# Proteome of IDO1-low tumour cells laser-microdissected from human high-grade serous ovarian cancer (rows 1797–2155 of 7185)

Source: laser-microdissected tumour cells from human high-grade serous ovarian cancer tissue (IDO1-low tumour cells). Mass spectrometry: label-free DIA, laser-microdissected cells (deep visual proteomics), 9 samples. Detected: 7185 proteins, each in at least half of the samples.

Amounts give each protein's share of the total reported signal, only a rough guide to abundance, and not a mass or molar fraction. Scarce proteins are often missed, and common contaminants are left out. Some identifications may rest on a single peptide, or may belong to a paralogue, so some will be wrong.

Basement membrane-specific heparan sulfate proteoglycan core protein (HSPG2)	93 ppm
Protoporphyrinogen oxidase (PPOX)	93 ppm
KH domain-containing, RNA-binding, signal transduction-associated protein 3 (KHDRBS3)	93 ppm
DNA (cytosine-5)-methyltransferase 1 (DNMT1)	93 ppm
GPI-anchor transamidase component GPAA1 (GPAA1)	93 ppm
Zinc finger RNA-binding protein (ZFR)	93 ppm
Paired amphipathic helix protein Sin3a (SIN3A)	92 ppm
ATP-binding cassette sub-family E member 1 (ABCE1)	92 ppm
Ribosomal RNA processing protein 1 homolog A (RRP1)	92 ppm
Guanine nucleotide-binding protein-like 1 (GNL1)	92 ppm
Protein phosphatase inhibitor 2 (PPP1R2)	92 ppm
Osteoclast-stimulating factor 1 (OSTF1)	92 ppm
Pyruvate dehydrogenase phosphatase regulatory subunit, mitochondrial (PDPR)	92 ppm
mRNA cap guanine-N(7) methyltransferase (RNMT)	92 ppm
Na(+)/H(+) exchange regulatory cofactor NHE-RF2 (NHERF2)	92 ppm
Beta-glucuronidase (GUSB)	92 ppm
Mucin-like protein 1 (MUCL1)	92 ppm
Zinc fingers and homeoboxes protein 2 (ZHX2)	92 ppm
RNA 3'-terminal phosphate cyclase (RTCA)	92 ppm
Afadin (AFDN)	92 ppm
DNA ligase 3 (LIG3)	92 ppm
Protein phosphatase Slingshot homolog 3 (SSH3)	92 ppm
Histone H1.1 (H1-1)	92 ppm
Vesicle-associated membrane protein 3 (VAMP3)	92 ppm
DnaJ homolog subfamily C member 9 (DNAJC9)	92 ppm
Ketosamine-3-kinase (FN3KRP)	92 ppm
Alpha-soluble NSF attachment protein (NAPA)	92 ppm
Prothymosin alpha (PTMA)	92 ppm
Negative elongation factor A (NELFA)	91 ppm
Ubiquilin-1 (UBQLN1)	91 ppm
Coronin-1A (CORO1A)	91 ppm
Acetyl-CoA acetyltransferase, cytosolic (ACAT2)	91 ppm
Interferon regulatory factor 2-binding protein 1 (IRF2BP1)	91 ppm
SURP and G-patch domain-containing protein 2 (SUGP2)	91 ppm
Antigen peptide transporter 1 (TAP1)	91 ppm
YTH domain-containing protein 1 (YTHDC1)	91 ppm
Interferon-induced 35 kDa protein (IFI35)	91 ppm
Transmembrane glycoprotein NMB (GPNMB)	91 ppm
Metastasis-associated protein MTA3 (MTA3)	91 ppm
Pyridoxal-dependent decarboxylase domain-containing protein 1 (PDXDC1)	91 ppm
Ribosomal RNA processing protein 1 homolog B (RRP1B)	91 ppm
Cullin-2 (CUL2)	91 ppm
Ras-related C3 botulinum toxin substrate 2 (RAC2/RAC3/RAC1)	91 ppm
ADP/ATP translocase 1 (SLC25A4)	91 ppm
Tubulin beta-2A chain (TUBB2A)	91 ppm
Prolow-density lipoprotein receptor-related protein 1 (LRP1)	91 ppm
NADH dehydrogenase [ubiquinone] 1 alpha subcomplex subunit 10, mitochondrial (NDUFA10)	91 ppm
Proline-, glutamic acid- and leucine-rich protein 1 (PELP1)	91 ppm
Small acidic protein (SMAP)	91 ppm
Polymerase delta-interacting protein 2 (POLDIP2)	90 ppm
Nuclear inhibitor of protein phosphatase 1 (PPP1R8)	90 ppm
Ubiquitin-like domain-containing CTD phosphatase 1 (UBLCP1)	90 ppm
Ankyrin-3 (ANK3)	90 ppm
Small nuclear ribonucleoprotein F (SNRPF)	90 ppm
RNA 3'-terminal phosphate cyclase-like protein (RCL1)	90 ppm
Phosphofurin acidic cluster sorting protein 1 (PACS1)	90 ppm
Prolyl 4-hydroxylase subunit alpha-1 (P4HA1)	90 ppm
Endoplasmic reticulum metallopeptidase 1 (ERMP1)	90 ppm
N-alpha-acetyltransferase 15, NatA auxiliary subunit (NAA15)	90 ppm
Protein NDRG1 (NDRG1)	90 ppm
Cap-specific mRNA (nucleoside-2'-O-)-methyltransferase 1 (CMTR1)	90 ppm
Dynactin subunit 1 (DCTN1)	90 ppm
eIF5-mimic protein 2 (BZW1)	90 ppm
Structural maintenance of chromosomes protein 4 (SMC4)	89 ppm
Cellular retinoic acid-binding protein 1 (CRABP1)	89 ppm
Hyccin 2 (HYCC2)	89 ppm
Transmembrane emp24 domain-containing protein 1 (TMED1)	89 ppm
DNA-directed RNA polymerase III subunit RPC5 (POLR3E)	89 ppm
ERO1-like protein alpha (ERO1A)	89 ppm
Pre-B-cell leukemia transcription factor-interacting protein 1 (PBXIP1)	89 ppm
Protein SSXT (SS18)	89 ppm
EF-hand domain-containing protein D2 (EFHD2)	89 ppm
3-mercaptopyruvate sulfurtransferase (MPST)	89 ppm
Tissue alpha-L-fucosidase (FUCA1)	89 ppm
Proton-coupled zinc antiporter SLC30A1 (SLC30A1)	89 ppm
BOS complex subunit NCLN (NCLN)	89 ppm
Zinc finger protein ubi-d4 (DPF2)	89 ppm
Cleavage and polyadenylation specificity factor subunit 3 (CPSF3)	89 ppm
U2 snRNP-associated SURP motif-containing protein (U2SURP)	89 ppm
E3 ubiquitin-protein ligase TRIP12 (TRIP12)	89 ppm
Remodeling and spacing factor 1 (RSF1)	89 ppm
Microtubule-associated protein 1B (MAP1B)	89 ppm
NPC intracellular cholesterol transporter 2 (NPC2)	89 ppm
Dynactin subunit 3 (DCTN3)	88 ppm
Non-histone chromosomal protein HMG-14 (HMGN1)	88 ppm
CD59 glycoprotein (CD59)	88 ppm
Serine hydrolase BPHL (BPHL)	88 ppm
N(G),N(G)-dimethylarginine dimethylaminohydrolase 1 (DDAH1)	88 ppm
Ras-related protein R-Ras (RRAS)	88 ppm
Translationally-controlled tumor protein (TPT1)	88 ppm
Serpin A12 (SERPINA12)	88 ppm
Ras-related protein Rab-32 (RAB32)	88 ppm
Phosphatidylserine lipase ABHD16A (ABHD16A)	88 ppm
Copper chaperone for superoxide dismutase (CCS)	88 ppm
Cyclin-K (CCNK)	88 ppm
Titin (TTN)	88 ppm
COP9 signalosome complex subunit 8 (COPS8)	88 ppm
Extracellular matrix protein 1 (ECM1)	88 ppm
NADH dehydrogenase [ubiquinone] iron-sulfur protein 7, mitochondrial (NDUFS7)	88 ppm
Actin-binding LIM protein 1 (ABLIM1)	88 ppm
Lipolysis-stimulated lipoprotein receptor (LSR)	88 ppm
CUGBP Elav-like family member 1 (CELF1)	88 ppm
BOS complex subunit NOMO1 (NOMO1)	87 ppm
Charged multivesicular body protein 4b (CHMP4B)	87 ppm
Acetyl-CoA carboxylase 1 (ACACA)	87 ppm
Mitochondrial import inner membrane translocase subunit TIM14 (DNAJC19)	87 ppm
Zinc finger C2HC domain-containing protein 1A (ZC2HC1A)	87 ppm
Hydroxysteroid dehydrogenase-like protein 2 (HSDL2)	87 ppm
26S proteasome regulatory subunit 10B (PSMC6)	87 ppm
Very-long-chain 3-oxoacyl-CoA reductase (HSD17B12)	87 ppm
Carboxymethylenebutenolidase homolog (CMBL)	87 ppm, found in 8 of 9
WD repeat-containing protein 55 (WDR55)	87 ppm
Deoxynucleotidyltransferase terminal-interacting protein 2 (DNTTIP2)	87 ppm
Adenosine 3'-phospho 5'-phosphosulfate transporter 1 (SLC35B2)	87 ppm
Adenosine 5'-monophosphoramidase HINT2 (HINT2)	87 ppm
Eukaryotic translation initiation factor 1A, Y-chromosomal (EIF1AY/EIF1AX)	87 ppm
Extended synaptotagmin-2 (ESYT2)	87 ppm
Nucleoredoxin (NXN)	87 ppm
Importin-9 (IPO9)	87 ppm
COUP transcription factor 2 (NR2F2)	87 ppm
Integrin alpha-7 (ITGA7)	87 ppm
Protein HGH1 homolog (HGH1)	86 ppm
Cytochrome c oxidase assembly factor 3 homolog, mitochondrial (COA3)	86 ppm
Phosphoacetylglucosamine mutase (PGM3)	86 ppm
Retinoblastoma-binding protein 5 (RBBP5)	86 ppm
Myeloid-derived growth factor (MYDGF)	86 ppm
Bromodomain-containing protein 4 (BRD4)	86 ppm
Protein canopy homolog 2 (CNPY2)	86 ppm
Death-inducer obliterator 1 (DIDO1)	86 ppm
Iron-sulfur cluster assembly factor IBA57, mitochondrial (IBA57)	86 ppm
V-type proton ATPase subunit G 1 (ATP6V1G1)	86 ppm
Nuclear pore complex protein Nup160 (NUP160)	86 ppm
Pre-mRNA-splicing factor SPF27 (BCAS2)	86 ppm
Cytoplasmic aconitate hydratase (ACO1)	86 ppm
Serine/threonine-protein phosphatase PGAM5, mitochondrial (PGAM5)	86 ppm
Zinc finger CCCH domain-containing protein 18 (ZC3H18)	86 ppm
Cold shock domain-containing protein E1 (CSDE1)	86 ppm
Exportin-5 (XPO5)	86 ppm
Nuclear receptor coactivator 2 (NCOA2)	86 ppm
Ubiquitin carboxyl-terminal hydrolase isozyme L5 (UCHL5)	86 ppm
Heat shock 70 kDa protein 14 (HSPA14)	86 ppm
Leucine-rich repeats and immunoglobulin-like domains protein 1 (LRIG1)	86 ppm
Cytohesin-2 (CYTH2)	86 ppm
Nucleolar protein 9 (NOP9)	86 ppm
Xaa-Pro dipeptidase (PEPD)	85 ppm
Diphosphoinositol polyphosphate phosphohydrolase 1 (NUDT3)	85 ppm
Propionyl-CoA carboxylase alpha chain, mitochondrial (PCCA)	85 ppm
Lysine-specific histone demethylase 1A (KDM1A)	85 ppm
Anaphase-promoting complex subunit 4 (ANAPC4)	85 ppm
Zinc finger CCCH-type antiviral protein 1 (ZC3HAV1)	85 ppm
Nucleoporin p58/p45 (NUP58)	85 ppm
Fatty acid-binding protein, heart (FABP3)	85 ppm
Telomere-associated protein RIF1 (RIF1)	85 ppm
Probable ATP-dependent RNA helicase DDX10 (DDX10)	85 ppm
NIF3-like protein 1 (NIF3L1)	85 ppm
DNA ligase 1 (LIG1)	85 ppm
Heterogeneous nuclear ribonucleoprotein L-like (HNRNPLL)	85 ppm
Asparaginyl-tRNA synthetase (NARS2)	85 ppm
Biorientation of chromosomes in cell division protein 1-like 1 (BOD1L1)	84 ppm
Laminin subunit beta-2 (LAMB2)	84 ppm
General transcription factor IIF subunit 2 (GTF2F2)	84 ppm
Growth factor receptor-bound protein 2 (GRB2)	84 ppm
RNA-binding protein 6 (RBM6)	84 ppm
Bifunctional polynucleotide phosphatase/kinase (PNKP)	84 ppm
Inter-alpha-trypsin inhibitor heavy chain H2 (ITIH2)	84 ppm
SWI/SNF-related matrix-associated actin-dependent regulator of chromatin subfamily A member 1 (SMARCA1)	84 ppm
RNA-binding protein 15 (RBM15)	84 ppm
Coronin-7 (CORO7)	84 ppm
Partitioning defective 6 homolog beta (PARD6B)	84 ppm
PITH domain-containing protein 1 (PITHD1)	84 ppm
Nucleoporin NUP35 (NUP35)	84 ppm
Gamma-adducin (ADD3)	84 ppm
Cancer-related nucleoside-triphosphatase (NTPCR)	84 ppm
Major facilitator superfamily domain-containing protein 10 (MFSD10)	84 ppm
tRNA (guanine-N(7)-)-methyltransferase non-catalytic subunit WDR4 (WDR4)	84 ppm
Probable ATP-dependent RNA helicase DDX41 (DDX41)	84 ppm
Protein flightless-1 homolog (FLII)	83 ppm
Phosphoribosylformylglycinamidine synthase (PFAS)	83 ppm
NAD-dependent malic enzyme, mitochondrial (ME2)	83 ppm
26S proteasome non-ATPase regulatory subunit 9 (PSMD9)	83 ppm
Ras GTPase-activating protein-binding protein 2 (G3BP2)	83 ppm
Mesencephalic astrocyte-derived neurotrophic factor (MANF)	83 ppm
Pseudouridylate synthase 7 homolog (PUS7)	83 ppm
Integrin beta-4 (ITGB4)	83 ppm
Surfeit locus protein 4 (SURF4)	83 ppm
Plasma membrane ascorbate-dependent reductase CYBRD1 (CYBRD1)	83 ppm, found in 8 of 9
Nucleolar complex protein 2 homolog (NOC2L)	83 ppm
Charged multivesicular body protein 1a (CHMP1A)	83 ppm
Hydroxymethylglutaryl-CoA lyase, mitochondrial (HMGCL)	83 ppm
Regulator of microtubule dynamics protein 3 (RMDN3)	83 ppm
UAP56-interacting factor (FYTTD1)	83 ppm
Prosaposin (PSAP)	83 ppm
Cytoskeleton-associated protein 5 (CKAP5)	83 ppm
Glutaryl-CoA dehydrogenase, mitochondrial (GCDH)	83 ppm
Very-long-chain (3R)-3-hydroxyacyl-CoA dehydratase 3 (HACD3)	83 ppm
Forkhead box protein K1 (FOXK1)	83 ppm
RecQ-like DNA helicase BLM (BLM)	83 ppm
Chromosome alignment-maintaining phosphoprotein 1 (CHAMP1)	83 ppm
Alpha-(1,6)-fucosyltransferase (FUT8)	83 ppm
Partner of Y14 and mago (PYM1)	83 ppm
Telomerase RNA component interacting RNase (TRIR)	82 ppm
5-oxoprolinase (OPLAH)	82 ppm
Sodium/potassium-transporting ATPase subunit beta-3 (ATP1B3)	82 ppm
Casein kinase I isoform delta (CSNK1D)	82 ppm
Synaptosomal-associated protein 29 (SNAP29)	82 ppm
Septin-11 (SEPTIN11)	82 ppm
Serine/arginine repetitive matrix protein 1 (SRRM1)	82 ppm
Mannose-1-phosphate guanylyltransferase regulatory subunit alpha (GMPPA)	82 ppm
AP-2 complex subunit beta (AP2B1)	82 ppm
Transcriptional activator protein Pur-alpha (PURA)	82 ppm
Filamin A-interacting protein 1-like (FILIP1L)	82 ppm, found in 8 of 9
Endoplasmic reticulum transmembrane helix translocase (ATP13A1)	82 ppm
RUN and FYVE domain-containing protein 1 (RUFY1)	81 ppm
THO complex subunit 3 (THOC3)	81 ppm
Nucleoporin p54 (NUP54)	81 ppm
La-related protein 4B (LARP4B)	81 ppm
Sepiapterin reductase (SPR)	81 ppm
Copper transport protein ATOX1 (ATOX1)	81 ppm
Endophilin-A2 (SH3GL1)	81 ppm
CTP synthase 2 (CTPS2)	81 ppm
Chromodomain-helicase-DNA-binding protein 1-like (CHD1L)	81 ppm
Glycogenin-1 (GYG1)	81 ppm
Anamorsin (CIAPIN1)	81 ppm
E3 ubiquitin-protein ligase HECW2 (HECW2)	81 ppm, found in 6 of 9
Endonuclease domain-containing 1 protein (ENDOD1)	81 ppm
NEDD8-activating enzyme E1 catalytic subunit (UBA3)	81 ppm
Clathrin interactor 1 (CLINT1)	81 ppm
Ubiquitin-like modifier-activating enzyme 6 (UBA6)	81 ppm
Chromatin modification-related protein MEAF6 (MEAF6)	81 ppm
Spliceosome-associated protein CWC15 homolog (CWC15)	81 ppm
NADH dehydrogenase [ubiquinone] 1 beta subcomplex subunit 9 (NDUFB9)	81 ppm
Small ribosomal subunit protein mS23 (MRPS23)	81 ppm
Galectin-9 (LGALS9)	80 ppm
Thymocyte nuclear protein 1 (THYN1)	80 ppm
COP9 signalosome complex subunit 5 (COPS5)	80 ppm
Integrator complex subunit 1 (INTS1)	80 ppm
Sortilin (SORT1)	80 ppm
Proto-oncogene c-Rel (REL)	80 ppm
Mitochondrial carrier homolog 1 (MTCH1)	80 ppm
Apolipoprotein A-IV (APOA4)	80 ppm
Calcium-binding protein 39 (CAB39)	80 ppm
Receptor expression-enhancing protein 5 (REEP5)	80 ppm
SAYSvFN domain-containing protein 1 (SAYSD1)	80 ppm, found in 8 of 9
Protein NDRG3 (NDRG3)	80 ppm
Ubiquitin-like-conjugating enzyme ATG3 (ATG3)	80 ppm
EF-hand calcium-binding domain-containing protein 5 (EFCAB5)	80 ppm, found in 6 of 9
Proteasome subunit beta type-5 (PSMB5)	80 ppm
Microtubule-actin cross-linking factor 1, isoforms 1/2/3/4/5 (MACF1)	80 ppm
Interferon regulatory factor 2-binding protein 2 (IRF2BP2)	80 ppm
Sushi domain-containing protein 2 (SUSD2)	80 ppm, found in 8 of 9
Phosphatidylinositol transfer protein alpha isoform (PITPNA)	80 ppm
Ragulator complex protein LAMTOR3 (LAMTOR3)	80 ppm
General transcription factor 3C polypeptide 2 (GTF3C2)	80 ppm
Uncharacterized protein C11orf98 (C11orf98)	79 ppm
Short/branched chain specific acyl-CoA dehydrogenase, mitochondrial (ACADSB)	79 ppm
Mitochondrial dicarboxylate carrier (SLC25A10)	79 ppm
OCIA domain-containing protein 1 (OCIAD1)	79 ppm
Radixin (RDX)	79 ppm
Serine/threonine-protein phosphatase 2A regulatory subunit B'' subunit gamma (PPP2R3C)	79 ppm, found in 7 of 9
Translation initiation factor eIF2B subunit delta (EIF2B4)	79 ppm
Prefoldin subunit 3 (VBP1)	79 ppm
Lipoma-preferred partner (LPP)	79 ppm
Sorting nexin-3 (SNX3)	79 ppm
Mitogen-activated protein kinase 14 (MAPK14)	79 ppm
G-patch domain and KOW motifs-containing protein (GPKOW)	79 ppm
Zinc finger CCCH domain-containing protein 4 (ZC3H4)	79 ppm
Negative elongation factor C/D (NELFCD)	79 ppm
ATP-dependent Clp protease proteolytic subunit, mitochondrial (CLPP)	79 ppm
Inositol 1,4,5-trisphosphate-gated calcium channel ITPR3 (ITPR3)	79 ppm
Microtubule-associated protein 1S (MAP1S)	79 ppm
Arf-GAP domain and FG repeat-containing protein 1 (AGFG1)	79 ppm
Haloacid dehalogenase-like hydrolase domain-containing 5 (HDHD5)	79 ppm
Protein unc-45 homolog A (UNC45A)	79 ppm
Exosome complex component MTR3 (EXOSC6)	79 ppm
Translation initiation factor eIF2B subunit epsilon (EIF2B5)	79 ppm
3-oxoacyl-[acyl-carrier-protein] reductase (CBR4)	79 ppm
Probable ATP-dependent RNA helicase DDX52 (DDX52)	79 ppm
U8 snoRNA-decapping enzyme (NUDT16)	79 ppm
Monofunctional C1-tetrahydrofolate synthase, mitochondrial (MTHFD1L)	78 ppm
Long-chain fatty acid transport protein 1 (SLC27A1)	78 ppm
Phosphoribosyl pyrophosphate synthase-associated protein 2 (PRPSAP2)	78 ppm
DNA-directed RNA polymerases I, II, and III subunit RPABC4 (POLR2K)	78 ppm
Golgi resident protein GCP60 (ACBD3)	78 ppm
Rho guanine nucleotide exchange factor 1 (ARHGEF1)	78 ppm
Replication protein A 32 kDa subunit (RPA2)	78 ppm
U1 small nuclear ribonucleoprotein C (SNRPC)	78 ppm
Metastasis-associated protein MTA1 (MTA1)	78 ppm
SUN domain-containing protein 2 (SUN2)	78 ppm
Peroxisomal bifunctional enzyme (EHHADH)	78 ppm
FUN14 domain-containing protein 2 (FUNDC2)	78 ppm
Tubulin gamma-1 chain (TUBG1)	78 ppm
Large ribosomal subunit protein mL62 (MRPL58)	78 ppm
CAP-Gly domain-containing linker protein 1 (CLIP1)	78 ppm
3-hydroxyisobutyrate dehydrogenase, mitochondrial (HIBADH)	78 ppm
NADH dehydrogenase [ubiquinone] 1 alpha subcomplex subunit 5 (NDUFA5)	78 ppm
Cleavage stimulation factor subunit 1 (CSTF1)	78 ppm
Nucleolar protein 11 (NOL11)	78 ppm
Ras-related protein Rab-21 (RAB21)	78 ppm
RNA-binding motif, single-stranded-interacting protein 1 (RBMS1)	78 ppm
V-type proton ATPase subunit B, kidney isoform (ATP6V1B1)	77 ppm
Serpin B9 (SERPINB9)	77 ppm
V-type proton ATPase subunit F (ATP6V1F)	77 ppm
Actin filament-associated protein 1-like 2 (AFAP1L2)	77 ppm, found in 7 of 9
StAR-related lipid transfer protein 9 (STARD9)	77 ppm, found in 8 of 9
Carbonic anhydrase 2 (CA2)	77 ppm
Guanine nucleotide exchange factor subunit RIC1 (RIC1)	77 ppm, found in 6 of 9
Cystatin-C (CST3)	77 ppm
Cathepsin L2 (CTSV)	77 ppm
Serine/threonine-protein phosphatase 4 regulatory subunit 3A (PPP4R3A)	77 ppm
Histone-lysine N-methyltransferase MECOM (MECOM)	77 ppm
Multidrug resistance-associated protein 1 (ABCC1)	77 ppm
Alpha-2-macroglobulin (A2M)	77 ppm
Cytochrome b (MT-CYB)	77 ppm
Transformation/transcription domain-associated protein (TRRAP)	77 ppm
Methionine aminopeptidase 2 (METAP2)	77 ppm
Dual specificity protein phosphatase 23 (DUSP23)	77 ppm
CD2-associated protein (CD2AP)	77 ppm
Syntaxin-7 (STX7)	77 ppm
EH domain-containing protein 1 (EHD1)	77 ppm
Tight junction protein 1 (TJP1)	77 ppm
Transmembrane protein 230 (TMEM230)	76 ppm
Protein transport protein Sec23A (SEC23A)	76 ppm
ATP synthase peripheral stalk subunit F6, mitochondrial (ATP5PF)	76 ppm
EH domain-containing protein 4 (EHD4)	76 ppm
Cytochrome b5 (CYB5A)	76 ppm
Caspase-8 (CASP8)	76 ppm
DNA-directed RNA polymerases I and III subunit RPAC1 (POLR1C)	76 ppm
Protein RER1 (RER1)	76 ppm
Histone deacetylase 7 (HDAC7)	76 ppm
Mitochondrial glutamate carrier 1 (SLC25A22)	76 ppm
Mesothelin (MSLN)	76 ppm
COP9 signalosome complex subunit 2 (COPS2)	76 ppm
Glutaredoxin-related protein 5, mitochondrial (GLRX5)	76 ppm
Periodic tryptophan protein 2 homolog (PWP2)	76 ppm
Fibrillin-1 (FBN1)	76 ppm
F-actin-capping protein subunit alpha-2 (CAPZA2)	76 ppm
Serine hydrolase RBBP9 (RBBP9)	76 ppm
Nuclear receptor corepressor 2 (NCOR2)	76 ppm
Helicase-like transcription factor (HLTF)	76 ppm
Vesicle-associated membrane protein-associated protein B/C (VAPB)	76 ppm
Replication factor C subunit 2 (RFC2)	76 ppm
Protein phosphatase 1 regulatory subunit 12A (PPP1R12A)	75 ppm
S-methyl-5'-thioadenosine phosphorylase (MTAP)	75 ppm
NADH dehydrogenase [ubiquinone] 1 beta subcomplex subunit 10 (NDUFB10)	75 ppm
Mannose-6-phosphate isomerase (MPI)	75 ppm
GPI-anchor transamidase component PIGS (PIGS)	75 ppm
Mitochondrial import inner membrane translocase subunit TIM50 (TIMM50)	75 ppm
Nuclear pore complex protein Nup50 (NUP50)	75 ppm
Elongator complex protein 1 (ELP1)	75 ppm
C-Jun-amino-terminal kinase-interacting protein 4 (SPAG9)	75 ppm
Acetyl-coenzyme A synthetase 2-like, mitochondrial (ACSS1)	75 ppm
Trafficking protein particle complex subunit 3 (TRAPPC3)	75 ppm
Dehydrogenase/reductase SDR family member 4 (DHRS4)	75 ppm
Heat shock 70 kDa protein 12A (HSPA12A)	75 ppm
Zinc finger protein 148 (ZNF148)	75 ppm
Peptidyl-prolyl cis-trans isomerase D (PPID)	75 ppm
Transmembrane 9 superfamily member 2 (TM9SF2)	75 ppm
Insulin-degrading enzyme (IDE)	75 ppm
Plexin-B2 (PLXNB2)	75 ppm, found in 8 of 9